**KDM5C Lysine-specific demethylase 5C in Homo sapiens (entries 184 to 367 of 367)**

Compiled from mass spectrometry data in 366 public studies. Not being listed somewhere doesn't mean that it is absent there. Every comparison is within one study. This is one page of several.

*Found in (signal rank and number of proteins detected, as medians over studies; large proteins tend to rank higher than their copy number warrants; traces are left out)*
* MOLM-13 cells  rank 3800 of 5800 (3 studies, 2600 to 5100)
* iPSC-derived astrocytes (Homo sapiens with JC polyomavirus)  rank 4400 of 7600 (1 study)
* KG-1a cells  rank 3900 of 6000 (1 study)
* foreskin fibroblasts  rank 4300 of 7200 (1 study)
* kidney  rank 4100 of 6400 (1 study)
* HFFF-TERT fibroblasts  rank 4300 of 7000 (1 study)
* SD-1 cells  rank 3900 of 5700 (1 study)
* neural stem cells  rank 4700 of 8400 (2 studies, 4400 to 5000)
* induced neurons  rank 4500 of 7600 (3 studies, 890 to 5400)
* WM239A cells  rank 4300 of 7100 (1 study)
* COR-L24 cells  rank 4700 of 8500 (1 study)
* SIG-M5 cells  rank 3900 of 5800 (1 study)
* Caco-2 cells  rank 4000 of 6000 (2 studies, 3400 to 4600)
* KG-1 cells  rank 4000 of 6000 (1 study)
* MM6 cells  rank 4000 of 5900 (1 study)
* ARPE-19 cells  rank 4700 of 8300 (1 study)
* tumor  rank 4100 of 6200 (1 study)
* PLB-985 cells  rank 4000 of 5900 (1 study)
* A549-hACE2 cells (Homo sapiens with Severe acute respiratory syndrome coronavirus 2)  rank 4300 of 6700 (1 study)
* H460 cells  rank 4200 of 6500 (1 study)
* OCI-AML5 cells  rank 4000 of 5900 (1 study)
* pluripotent stem cells  rank 3900 of 5600 (1 study)
* HFFF-TERT fibroblasts (Homo sapiens with Vaccinia virus)  rank 4500 of 7200 (1 study)
* cerebral organoids  rank 4500 of 7200 (4 studies, 1600 to 5100)
* HepG2 cells  rank 4600 of 7700 (9 studies, middle half 4100 to 5400)
* HT-29 cells  rank 5000 of 9100 (3 studies, 2500 to 5800)
* PL-21 cells  rank 4000 of 5700 (1 study)
* mesangial cells  rank 4400 of 6800 (1 study)
* HUVEC-CS cells  rank 4100 of 5900 (1 study)
* H441 cells  rank 4700 of 7700 (2 studies, 4400 to 5000)
* enteroids  rank 4300 of 6300 (1 study)
* A-498 cells  rank 4600 of 7400 (1 study)
* liver sinusoidal endothelial cells  rank 4500 of 6800 (1 study)
* gastric cancer cell lines  rank 4700 of 7500 (1 study)
* Flp-In 293 cells  rank 4800 of 7700 (1 study)
* Calu-3 cells (Homo sapiens with Severe acute respiratory syndrome coronavirus 2)  rank 4800 of 7400 (1 study)
* MFM223 and MDA-MB-231 cells  rank 4600 of 6900 (1 study)
* iPSC-derived microglia  rank 4500 of 6500 (1 study)
* MEG-01 cells  rank 4800 of 7400 (1 study)
* iPSC-derived cardiac cells  rank 4600 of 6800 (1 study)
* Ewing sarcoma cells  rank 4800 of 7300 (1 study)
* CD34+ hematopoietic stem/progenitor cells  rank 4700 of 7000 (1 study)
* MCF10A cells  rank 4800 of 7200 (5 studies, 2400 to 5000)
* LNCaP cells  rank 4600 of 6600 (3 studies, 3900 to 5800)
* NCI-H1975 cells  rank 5100 of 7900 (1 study)
* HFFF2 cells  rank 4700 of 6700 (1 study)
* Merkel cell carcinoma xenograft tumor (Homo sapiens with Mus musculus)  rank 5900 of 11000 (1 study)
* lymphoma cell lines  rank 5500 of 9100 (1 study)
* HT-1080 cells  rank 5300 of 8200 (1 study)
* SW1463 cells  rank 5500 of 8600 (1 study)
* SNU-C5 cells (Homo sapiens with Escherichia coli)  rank 5600 of 9100 (1 study)
* SNU-C5 cells  rank 5500 of 8000 (1 study)
* medulloblastoma  rank 5600 of 8200 (1 study)
* HaCaT cells  rank 5700 of 8400 (3 studies, 3400 to 6600)
* head and neck squamous cell carcinoma tumor  rank 5900 of 9200 (1 study)
* medulloblastoma tumor  rank 5700 of 8300 (1 study)
* T-REx-293 cells  rank 6000 of 8900 (1 study)
* lung  rank 6300 of 9800 (2 studies, 6000 to 6600)
* iPSC-derived macrophages  rank 6200 of 9100 (1 study)
* NCI-H660 cells  rank 6500 of 9500 (1 study)
* prostate cancer cells  rank 6700 of 9600 (1 study)

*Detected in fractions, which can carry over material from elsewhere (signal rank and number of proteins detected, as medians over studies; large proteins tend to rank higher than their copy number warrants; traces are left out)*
* Huh7 cells, cytoplasm  rank 1300 of 5700 (1 study)
* glioblastoma cells, mitochondria-associated membranes  rank 1900 of 7500 (1 study)

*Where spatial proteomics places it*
* nucleosol  HCC827 cells, MCF7 cells, NCI-H322 cells
* cytosol (UniProt gives nucleus)  U2OS cells, HEK293 cells
* nucleus  NCI-H1975 cells, NCI-H2009 cells

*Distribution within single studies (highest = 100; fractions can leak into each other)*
* HCC1187 cells 100, SK-BR-3 cells 70, LCC2 cells 58, HCC1954 cells 56, down to HCC70 cells 38
* embryoid bodies 100, induced pluripotent stem cells 74, foreskin fibroblasts 45
* SET-2 cells 100, NB4 cells 72, RS4;11 cells 58, ML-2 cells 55, down to MM1 cells 23
* KYSE-270 cells 100, SU.86.86 cells 47, COR-L24 cells 31, TT cells 13
* HEK293T cells 100, RPE1 cells 65, U2OS cells 62, HCT116 cells 47
* PANC-1 cells 100, AsPC-1 cells 41, MIA PaCa-2 cells 34, HPAC cells 14, down to SW1990 cells 7
* MOLM-16 cells 100, K562 cells 63, NOMO-1 cells 41

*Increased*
* primary B cells isolated from human peripheral blood and cultured; EBV infection (2 days) vs uninfected: 1.5× (n=3)
* primary B cells isolated from human peripheral blood and cultured; EBV infection (4 days) vs uninfected: 2.4× (n=3)
* primary B cells isolated from human peripheral blood and cultured; EBV infection (7 days) vs uninfected: 2.7× (n=3)
* primary B cells isolated from human peripheral blood and cultured; EBV infection (14 days) vs uninfected: 2.7× (n=3)
* primary B cells isolated from human peripheral blood and cultured; EBV infection (28 days) vs uninfected: 2.8× (n=3)
* human Daoy medulloblastoma cells; LIN28B siRNA vs non-targeting control siRNA: 1.5× (n=3)
* embryoid bodies differentiated from human hi12 iPSCs vs human hi12 induced pluripotent stem cells; embryoid bodies vs iPSCs: 1.3× (n=3)
* human HEK293 wild-type cells; hypoxia (1% O2, 1 week) vs normoxia (21% O2): 1.5× (n=3)
* human HEK293T cells; MLN4924 (2 µM, 24 h) vs DMSO: 1.9× (n=3)
* human HEK293T cells; chronic heat stress 39 °C for 1 day vs 37 °C, wild type: 1.8× (n=3)
* human HEK293T cells; chronic heat stress 39 °C for 4 days vs 37 °C, wild type: 1.5× (n=3)
* human HEK293T cells; chronic heat stress 39 °C for 1 day vs 37 °C, Hsp90α knockout: 1.5× (n=3)
* human HepG2 cells; DFX (iron chelator) treatment vs untreated: 1.8× (n=3)
* human HFFF-TERT fibroblasts; MG132 (from 2 h after infection) vs no MG132, in vaccinia virus infection at 12 h: 1.8× (n=3)
* H9 human embryonic stem cells differentiating into induced neurons by NGN2 induction; day 4 vs day 0 of neuronal differentiation: 1.3× (n=2)
* H9 human embryonic stem cells differentiating into induced neurons by NGN2 induction; day 6 vs day 0 of neuronal differentiation: 1.4× (n=2)
* human KOLF2.1J iPSCs differentiated into neurons in culture; day 3 of neuronal differentiation vs undifferentiated iPSCs: 1.5× (n=5)
* human LUHMES cells differentiated towards neurons in culture; day 15 of differentiation vs day 0, wild type: 1.8× (n=3)
* human MIA PaCa-2 pancreatic cancer cells; hydroxychloroquine vs water control: quantified only in HCQ (n=3)
* human PC3 prostate cancer cells vs human RWPE-1 benign prostate epithelial cells; PC3 prostate cancer cells vs benign RWPE-1 cells, both in MEM: 1.8× (n=3)
* human SH-SY5Y neuroblastoma cells; heterozygous USP7 knockout vs wild type, undifferentiated: 2.8× (n=3)
* human SW1222 colorectal cancer cells; hypoxia vs normoxia, both at pH 7.4: 3.4× (n=3)
* human SW1222 colorectal cancer cells; hypoxia vs normoxia, both at pH 6.4: 2.7× (n=3)
* chromatin fraction of human U2OS ARH3 knockout cells; olaparib vs DMSO, both ARH3 knockout with 90 min H2O2: 1.8× (n=4)

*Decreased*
* human A375 melanoma cells; CR-1-31-B (10 nM, 36 h) vs DMSO: 2.5× (n=4)
* human A549-ACE2 cells; SARS-CoV-2 infection (24 h) vs uninfected: 1.5× (n=2)
* human A673 Ewing sarcoma cells; 3D culture vs 2D adherent culture, control shGFP cells: 1.5× (n=3)
* brain organoids derived from human induced pluripotent stem cells; prototypic OROV BeAn infection vs mock: 3.3× (n=3)
* cultured human cancer cells; IMT1 (96 h) vs untreated: 1.9× (n=5)
* adipocytes differentiated in culture from stromal vascular fraction cells of human subcutaneous adipose tissue; rosiglitazone vs solvent control: 2× (n=7)
* patient-derived GNS166 glioma stem cells cultured as adherent neural stem cell cultures; 5 µM FRB44 vs untreated: 1.6× (n=4)
* patient-derived GNS166 glioma stem cells cultured as adherent neural stem cell cultures; 5 µM FRB56 vs untreated: 1.6× (n=4)
* human GSC456 glioblastoma stem cells; YRDC knockdown vs control knockdown, both in high threonine medium: 1.5× (n=4)
* human HEK293 cells; BI03058451 (1 µM, 24 h) vs DMSO: 1.8× (n=3)
* human HEK293 cells; cycloheximide (100 µg/ml, 24 h) vs DMSO: 1.9× (n=3)
* human HEK293 cells; CC-885 (1 µM, 24 h) vs DMSO: 1.8× (n=3)
* human HEK cells with inducible His-tagged SPG7; doxycycline-induced SPG7 E409Q vs uninduced (DMSO): 1.6× (n=5)
* human HEK293T cells; cysteine-free vs cysteine-containing medium, LRRC58 siRNA: 2× (n=3)
* human HL-60 acute myeloid leukemia cells; venetoclax-azacitidine resistant subline vs parental: 4.6× (n=4)
* human HMC3 microglial cells; narciclasine (24 h) vs DMSO: 2.5× (n=3)
* proliferative early-passage human IMR90 lung fibroblasts; DMAG-17 (3 days) vs untreated: 2.4× (n=3)
* induced hepatocytes differentiated from human iPSCs in culture vs human induced pluripotent stem cells; induced hepatocytes vs iPSCs, both control: 1.9× (n=5)
* human iPSC-derived cardiomyocytes; day 60 vs day 5 of maturation, cTnC D65A mutant: 3.8× (n=3)
* human KOLF2.1J iPSCs differentiated into neurons in culture; day 14 of neuronal differentiation vs undifferentiated iPSCs: 2.2× (n=5)
* human KOLF2.1J iPSCs differentiated into neurons in culture; day 21 of neuronal differentiation vs undifferentiated iPSCs: 2.2× (n=5)
* human KOLF2.1J iPSCs differentiated into neurons in culture; day 28 of neuronal differentiation vs undifferentiated iPSCs: 2.9× (n=5)
* human NGN3-inducible iPSC-derived neurons (NGN3m line) differentiated in culture; day 5 vs day 3 of doxycycline-induced NGN3 differentiation: 1.8× (n=3)
* human iPSC-derived (KOLF2.1J) neurons differentiated for 21 days; H1N1 (MOI 5, 48 h) vs mock infection: 1.6× (n=3)
* human iPSC-derived (KOLF2.1J) neurons differentiated for 21 days; HSV-1 (MOI 0.1, 5 days) vs mock infection: 1.8× (n=3)
* human Ff-I01 iPSCs differentiated into hepatocyte-like cells in 2D culture; day 11 of differentiation vs day 0 iPSCs: 1.5× (n=3)
* human Ff-I01 iPSCs differentiated into hepatocyte-like cells in 2D culture; day 13 of differentiation vs day 0 iPSCs: 1.8× (n=3)
* human Jurkat T cells; activation for 6 h vs unstimulated: 1.7× (n=3)
* NP-40-soluble proteins of human K562 cells; heat shock (0 h recovery) vs mock shock: 1.4× (n=3)
* NP-40-soluble proteins of human K562 cells; heat shock (2 h recovery) vs mock shock: 1.3× (n=3)
* human K562 cells; 10-fold excess cysteine vs complete medium (24 h): 1.5× (n=4)
* human LNCaP cells; compound T (48 h) vs DMSO: 2.4× (n=3)
* human MCF7 breast cancer cells; tamoxifen-resistant (TAMR) vs parental, both serum-starved and unstimulated: 1.7× (n=3)
* human MM.1S multiple myeloma cells; E14 (1 µM, 18 h) vs DMSO: 1.5× (n=4)
* human OMM2.5 uveal melanoma cells expressing Cas9 with a doxycycline-inducible CDS2 sgRNA; doxycycline-induced CDS2 knockout vs DMSO vehicle: 1.7× (n=3)
* human PC3 cells; compound T (48 h) vs DMSO: quantified only in PC3 DMSO (n=3)
* human ReNcell neural stem cells differentiated into neurons; day 8 vs day 0 of neuronal induction, 2D culture: 1.5× (n=2)
* human ReNcell neural stem cells differentiated into neurons; day 18 vs day 0 of neuronal induction, 2D culture: 1.6× (n=2)
* in vitro differentiated human SGBS adipocytes; 10 µM TBBPA vs DMSO (4 days): 1.6× (n=4)
* in vitro differentiated human SGBS adipocytes; 10 µM TCBPA vs DMSO (4 days): 1.8× (n=4)
* human SH-SY5Y neuroblastoma cells; differentiation for 10 days vs undifferentiated, wild type: 1.7× (n=3)
* human U251 glioblastoma cells under continuous temozolomide treatment; temozolomide for 6 days vs untreated: 1.6× (n=5)
* human U937 promonocytic cells; DON vs untreated: 1.4× (n=3)
* human U937 promonocytic cells; DON plus prostratin vs untreated: 1.4× (n=3)
* human WI-38 fibroblast cells; aging vs control: 1.6×

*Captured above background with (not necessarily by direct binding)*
* streptavidin pull-downs of biotinylated proteins from human cells with doxycycline-inducible TurboID fusions; RAF1 catalytic domain-TurboID vs GFP-TurboID, both serum starved for 20 h: 13× (n=3)
* streptavidin pull-downs of biotinylated proteins from human cells with doxycycline-inducible TurboID fusions; RAF1 catalytic domain-TurboID vs GFP-TurboID, both amino acid starved for 30 min: 4.5× (n=3)
* anti-FLAG pull-downs from human Flp-In T-REx HEK293 cells inducibly expressing V5-FLAG-tagged GCase or empty vector; E326K GCase pull-down vs empty vector control: quantified only in E326K GCase (n=2)
* anti-FLAG pull-downs from human Flp-In T-REx HEK293 cells inducibly expressing V5-FLAG-tagged GCase or empty vector; L444P GCase pull-down vs empty vector control: quantified only in L444P GCase (n=2)
* BioID streptavidin pull-downs from human HEK293T cells; TRMT112-BirA* pull-down vs eGFP-BirA*: quantified only in TRMT112 WT (n=5)
* streptavidin pull-downs of biotinylated proteins from human HEK293T cells expressing miniTurbo fusions; ZNF746 miniTurbo pull-down (DMSO) vs NLS-miniTurbo control: quantified only in ZNF746 DMSO (n=3)
* anti-FLAG pull-downs from human HEK293T cells; FLAG-USP19 pull-down vs FLAG-MXRA8 pull-down: 2.2× (n=4)
* ChIP pull-downs of crosslinked chromatin from human Jurkat cells; MYB ChIP vs IgG ChIP, both DMSO-treated: 2.6× (n=4)
* ChIP pull-downs of crosslinked chromatin from human Jurkat cells; MYB ChIP vs IgG ChIP, both dTAG-treated: quantified only in dTAG MYB (n=4)
* RIME pull-downs from human OCI-Ly7 lymphoma cells; anti-PCGF6 pull-down vs rabbit IgG, DMSO-treated cells: quantified only in PCGF6 DMSO (n=4)
* streptavidin pull-downs from human U2OS Flp-In T-REx cells expressing TurboID fusions, induced with tetracycline for 24 h; TurboID-Δ133p53β pull-down vs TurboID alone: quantified only in Δ133p53β (n=3)
* streptavidin pull-downs from human U2OS Flp-In T-REx cells expressing TurboID fusions, induced with tetracycline for 24 h; TurboID-Δ40p53α pull-down vs TurboID alone: quantified only in Δ40p53α (n=3)
* RIME chromatin pull-downs from human VCaP cells; SUMO2/3 pull-down vs IgG control pull-down, vehicle-treated: quantified only in SUMO DMSO vehicle (n=3)

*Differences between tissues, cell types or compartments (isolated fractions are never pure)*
* Homo sapiens; fibroblasts vs iPSCs: 1.6× lower (n=3)
* Homo sapiens; foreskin fibroblasts vs HS980 embryonic stem cells: 1.3× lower (n=3)
* Homo sapiens HEK293F cells; nuclear fraction vs cytoplasmic fraction: 2.9× higher (n=4)
* human HEK293T cells expressing cleavable epitope-tagged REEP5; microsomes vs cell lysate: 1.5× lower (n=3)
* Homo sapiens iPSC-derived cortical neurons; neurites vs somata, wild-type ZNF804A: 2.5× lower (n=5)
* sorted cells of the IDH1-mutant astrocytoma-derived line LGG275 after growth factor withdrawal; CD44-negative GLAST-negative oligodendrocyte-like cells vs CD44-positive GLAST-positive astrocyte-like cells: 1.9× higher (n=3)
* Homo sapiens; PC3 vs 22RV1 cells, both vehicle controls in full medium: 3× lower (n=2)

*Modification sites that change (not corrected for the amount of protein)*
* K205 acetylation (P41229): human HAP1 cells; MS-275 (3 µM, 24 h) vs untreated: 2.2× higher (n=3)
* S1136 phosphorylation (P41229): human HaCaT cells; 10% serum (10 min) vs untreated: 6.3× higher (n=4)
* S1359 phosphorylation (P41229): human A549-ACE2 cells; SARS-CoV-2 infection (24 h) vs mock: 2× lower (n=3)
* S1359 phosphorylation (P41229): human cardiac myocytes (HCM) in culture; 10% serum (10 min) vs untreated: 9.6× lower (n=4)
* S1359 phosphorylation (P41229): human HMEC-1 microvascular endothelial cells; calcium ionophore-derived EVs (30 min) vs PBS: 5× lower (n=3)
* S1359 phosphorylation (P41229): human MIA PaCa-2 pancreatic cancer cells; MRTX1257 (24 h) vs DMSO: 1.4× lower (n=4)
* S1359 phosphorylation (P41229): human ML-1 cells; 10% serum (10 min) vs untreated: 2× lower (n=4)
* S1359 phosphorylation (P41229): human PANC-1 pancreatic carcinoma cells; vvDD-IL2 vaccinia virus infection vs mock: 1.3× lower (n=4)
* S1359 phosphorylation (P41229): human RPE1 epithelial cells; DYRK1B-SFB overexpression (doxycycline, 36 h) vs DYRK1B control line: 2.2× lower (n=2)
* S151 phosphorylation (P41229): human BL-2 Burkitt lymphoma cells; 30 min anti-IgM stimulation vs unstimulated, both with DMSO solvent: 2.7× higher (n=2)
* S301 phosphorylation (P41229): human DLD-1 cells; 10% serum (10 min) vs untreated: 5.5× lower (n=4)
* S301 phosphorylation (P41229): human PANC-1 pancreatic carcinoma cells; vvDD-IL2 vaccinia virus infection vs mock: 1.4× lower (n=4)
* S301 phosphorylation (P41229): human retinal pigment epithelial cells; USP7 inhibitor (2 h) vs untreated: 1.5× lower (n=3)
* S301 phosphorylation (P41229): human retinal pigment epithelial cells; USP7 inhibitor (4 h) vs untreated: 1.6× lower (n=2)
* S301 phosphorylation (P41229): human retinal pigment epithelial cells; okadaic acid vs untreated: 1.5× lower (n=3)
* S301 phosphorylation (P41229): differentiated human SGBS adipocytes at day 12; 2 µM rosiglitazone vs solvent control: 3.5× higher (n=4)
* S317 phosphorylation (P41229): human DLD-1 cells; 10% serum (10 min) vs untreated: 1.6× higher (n=4)
* S317 phosphorylation (P41229): human HaCaT cells; 10% serum (10 min) vs untreated: 5× higher (n=4)
* S317 phosphorylation (P41229): human SH-SY5Y neuroblastoma cells, serum-starved for 4 h; 1Ins analog (10 nM, 15 min) vs unstimulated: 1.5× higher (n=6)
* S317 phosphorylation (P41229): human skin-derived mast cells cultured from skin; SCF (8 min) vs untreated: quantified only in SCF 8 min (n=3)
* S897 phosphorylation (P41229): human cardiac myocytes (HCM) in culture; 10% serum (10 min) vs untreated: 2.8× lower (n=4)
* T1358 phosphorylation (P41229): human pluripotent stem cells differentiating into cerebral organoids; 8 days vs 0 min of differentiation: 1.8× lower (n=4)